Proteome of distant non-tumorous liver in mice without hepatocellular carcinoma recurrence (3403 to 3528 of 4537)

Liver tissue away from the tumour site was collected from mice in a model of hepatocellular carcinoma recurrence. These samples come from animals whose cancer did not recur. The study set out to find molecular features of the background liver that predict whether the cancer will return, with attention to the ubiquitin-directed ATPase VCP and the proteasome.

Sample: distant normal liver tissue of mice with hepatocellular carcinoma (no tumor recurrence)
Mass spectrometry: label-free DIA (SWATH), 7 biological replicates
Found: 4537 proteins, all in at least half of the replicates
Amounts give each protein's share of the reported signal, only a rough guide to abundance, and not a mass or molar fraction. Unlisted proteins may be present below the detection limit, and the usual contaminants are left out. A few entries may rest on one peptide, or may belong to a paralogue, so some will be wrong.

3403. Chil3 Chitinase-like protein 3 | 17 ppm
3404. Ankle2 Ankyrin repeat and LEM domain-containing protein 2 | 17 ppm
3405. Bet1 BET1 homolog | 17 ppm, found in 4 of 7
3406. Inpp5b Type II inositol 1,4,5-trisphosphate 5-phosphatase | 17 ppm
3407. Atxn7l3b Ataxin-7-like protein 3B | 17 ppm
3408. Vcam1 Vascular cell adhesion protein 1 | 17 ppm
3409. Septin8 Septin-8 | 17 ppm
3410. Fam114a2 Protein FAM114A2 | 17 ppm
3411. Golga7 Golgin subfamily A member 7 | 17 ppm
3412. Usp8 Ubiquitin carboxyl-terminal hydrolase 8 | 17 ppm
3413. Rnf114 E3 ubiquitin-protein ligase RNF114 | 17 ppm
3414. Gcc2 GRIP and coiled-coil domain-containing protein 2 | 17 ppm
3415. Man1a2 Mannosyl-oligosaccharide 1,2-alpha-mannosidase IB | 17 ppm
3416. Ktn1 Kinectin 1 | 17 ppm
3417. Igkv12-44 Immunoglobulin kappa variable 12-44 | 17 ppm
3418. Col12a1 Collagen alpha-1(XII) chain | 17 ppm
3419. C1qb Complement C1q subcomponent subunit B | 17 ppm
3420. Cox16 Cytochrome c oxidase assembly protein COX16 homolog, mitochondrial | 17 ppm
3421. Tars3 Threonine--tRNA ligase 2, cytoplasmic | 17 ppm
3422. Dhx58 ATP-dependent RNA helicase DHX58 | 17 ppm
3423. Vps53 Vacuolar protein sorting-associated protein 53 homolog | 17 ppm
3424. Nudt9 ADP-ribose pyrophosphatase, mitochondrial | 17 ppm
3425. Ehd2 EH domain-containing protein 2 | 17 ppm
3426. Oga Protein O-GlcNAcase | 17 ppm
3427. Nup205 Nucleoporin 205 | 17 ppm
3428. Spast Spastin | 17 ppm
3429. Kank1 KN motif and ankyrin repeat domains 1 | 17 ppm
3430. Pi4k2a Phosphatidylinositol 4-kinase type 2-alpha | 17 ppm
3431. Aup1 Lipid droplet-regulating VLDL assembly factor AUP1 | 17 ppm
3432. Tnc Tenascin | 17 ppm
3433. Myd88 Myeloid differentiation primary response protein MyD88 | 17 ppm
3434. Polr1c DNA-directed RNA polymerases I and III subunit RPAC1 | 17 ppm
3435. Swap70 Switch-associated protein 70 | 17 ppm
3436. Mark2 Serine/threonine-protein kinase MARK2 | 17 ppm
3437. Usp19 Ubiquitin carboxyl-terminal hydrolase 19 | 17 ppm
3438. Phka1 Phosphorylase b kinase regulatory subunit alpha, skeletal muscle isoform | 17 ppm
3439. Szrd1 SUZ RNA-binding domain-containing | 17 ppm
3440. Esyt2 Extended synaptotagmin-2 | 17 ppm
3441. Nqo1 NAD(P)H dehydrogenase [quinone] 1 | 17 ppm, found in 4 of 7
3442. Smarca2 SWI/SNF-related matrix-associated actin-dependent regulator of chromatin subfamily A member 2 | 17 ppm
3443. Impa2 Inositol monophosphatase 2 | 17 ppm
3444. Prpf3 U4/U6 small nuclear ribonucleoprotein Prp3 | 17 ppm
3445. Srr Serine racemase | 17 ppm
3446. Abcb6 ATP-binding cassette sub-family B member 6 | 17 ppm
3447. Wdr18 WD repeat-containing protein 18 | 17 ppm
3448. Lipt2 Octanoyl-[acyl-carrier-protein]:protein N-octanoyltransferase LIPT2, mitochondrial | 17 ppm
3449. Stam2 Signal transducing adapter molecule 2 | 17 ppm
3450. Gucy1a1 Guanylate cyclase soluble subunit alpha-1 | 17 ppm
3451. Pelo Protein pelota homolog | 17 ppm
3452. Ate1 Arginyl-tRNA--protein transferase 1 | 17 ppm
3453. Ahcyl2 Putative adenosylhomocysteinase 3 | 17 ppm
3454. Cab39l Calcium-binding protein 39-like | 17 ppm
3455. Uck1 Uridine-cytidine kinase 1 | 17 ppm
3456. Tmem41b Transmembrane protein 41B | 17 ppm
3457. Bsdc1 BSD domain-containing protein 1 | 17 ppm
3458. Pde2a cGMP-dependent 3',5'-cyclic phosphodiesterase | 17 ppm
3459. Tbc1d8b TBC1 domain family member 8B | 17 ppm
3460. Cyp4a14 Cytochrome P450 4A14 | 17 ppm, found in 4 of 7
3461. Gbp2 Guanylate-binding protein 2 | 17 ppm
3462. Pggt1b Geranylgeranyl transferase type-1 subunit beta | 17 ppm
3463. Srsf10 Serine/arginine-rich splicing factor 10 | 17 ppm, found in 4 of 7
3464. Emd Emerin | 17 ppm
3465. Tapbpl Tapasin-related protein | 17 ppm
3466. Spryd7 SPRY domain-containing protein 7 | 17 ppm
3467. Oasl1 2'-5'-oligoadenylate synthase-like protein 1 | 17 ppm
3468. Wdr11 WD repeat-containing protein 11 | 17 ppm
3469. Ubqln2 Ubiquilin-2 | 17 ppm
3470. Wdr81 WD repeat-containing protein 81 | 17 ppm
3471. Srrm1 Serine/arginine repetitive matrix protein 1 | 17 ppm
3472. Lnpk Endoplasmic reticulum junction formation protein lunapark | 17 ppm
3473. Gripap1 GRIP1-associated protein 1 | 17 ppm
3474. Ocln Occludin | 17 ppm
3475. Myorg Myogenesis-regulating glycosidase | 16 ppm
3476. Drap1 Dr1-associated corepressor | 16 ppm
3477. H2ax Histone H2AX | 16 ppm
3478. Tbc1d24 TBC1 domain family member 24 | 16 ppm
3479. Dhx30 ATP-dependent RNA helicase DHX30 | 16 ppm
3480. Marcksl1 MARCKS-related protein | 16 ppm
3481. Myef2 Myelin expression factor 2 | 16 ppm
3482. Dsc2 Desmocollin-2 | 16 ppm
3483. Skic3 Superkiller complex protein 3 | 16 ppm
3484. Wdr13 WD repeat-containing protein 13 | 16 ppm
3485. Fkbp9 Peptidyl-prolyl cis-trans isomerase FKBP9 | 16 ppm
3486. Sh3tc2 SH3 domain and tetratricopeptide repeat-containing protein 2 | 16 ppm
3487. Saraf Store-operated calcium entry-associated regulatory factor | 16 ppm
3488. Cmtr1 Cap-specific mRNA (nucleoside-2'-O-)-methyltransferase 1 | 16 ppm
3489. Psen2 Presenilin-2 | 16 ppm
3490. Rap2a Ras-related protein Rap-2a | 16 ppm
3491. Ube2z Ubiquitin-conjugating enzyme E2 Z | 16 ppm
3492. St3gal4 CMP-N-acetylneuraminate-beta-galactosamide-alpha-2,3-sialyltransferase 4 | 16 ppm
3493. Itgb3 Integrin beta-3 | 16 ppm, found in 4 of 7
3494. Cox19 Cytochrome c oxidase assembly protein COX19 | 16 ppm
3495. Tgtp2 T-cell-specific guanine nucleotide triphosphate-binding protein 2 | 16 ppm
3496. Ap1g2 AP-1 complex subunit gamma-like 2 | 16 ppm
3497. Ckap5 Cytoskeleton-associated protein 5 | 16 ppm
3498. Slc20a2 Sodium-dependent phosphate transporter 2 | 16 ppm
3499. Ighv4-1 Immunoglobulin heavy variable 4-1 | 16 ppm
3500. Epb41l5 Band 4.1-like protein 5 | 16 ppm
3501. Gbp3 Guanylate-binding protein 3 | 16 ppm
3502. Rnf181 E3 ubiquitin-protein ligase RNF181 | 16 ppm
3503. Cln5 Bis(monoacylglycero)phosphate synthase CLN5 | 16 ppm
3504. Trappc11 Trafficking protein particle complex subunit 11 | 16 ppm
3505. Ptprc Receptor-type tyrosine-protein phosphatase C | 16 ppm
3506. Znf598 E3 ubiquitin-protein ligase ZNF598 | 16 ppm
3507. Q9D7E4 UPF0449 protein C19orf25 homolog | 16 ppm
3508. Ryr3 Ryanodine receptor 3 | 16 ppm
3509. Trappc13 Trafficking protein particle complex subunit 13 | 16 ppm
3510. Riok3 Serine/threonine-protein kinase RIO3 | 16 ppm
3511. Stab1 Stabilin-1 | 16 ppm
3512. Carnmt1 Carnosine N-methyltransferase | 16 ppm
3513. Prkca Protein kinase C alpha type | 16 ppm
3514. Ptp4a2 Protein tyrosine phosphatase type IVA 2 | 16 ppm
3515. Exosc8 Exosome complex component RRP43 | 16 ppm
3516. Tpm2 Tropomyosin beta chain | 16 ppm
3517. Alas2 5-aminolevulinate synthase, erythroid-specific, mitochondrial | 16 ppm
3518. Vkorc1l1 Vitamin K epoxide reductase complex subunit 1-like protein 1 | 16 ppm
3519. Gpkow G-patch domain and KOW motifs-containing protein | 16 ppm
3520. Vps52 Vacuolar protein sorting-associated protein 52 homolog | 16 ppm
3521. Carm1 Histone-arginine methyltransferase CARM1 | 16 ppm
3522. Chid1 Chitinase domain-containing protein 1 | 16 ppm
3523. Wipi2 WD repeat domain phosphoinositide-interacting protein 2 | 16 ppm
3524. Poldip3 Polymerase delta-interacting protein 3 | 16 ppm
3525. Naa35 N-alpha-acetyltransferase 35, NatC auxiliary subunit | 16 ppm
3526. Als2 Alsin | 16 ppm
3527. Tradd Tumor necrosis factor receptor type 1-associated DEATH domain protein | 16 ppm
3528. Slx9 Ribosome biogenesis protein SLX9 homolog | 16 ppm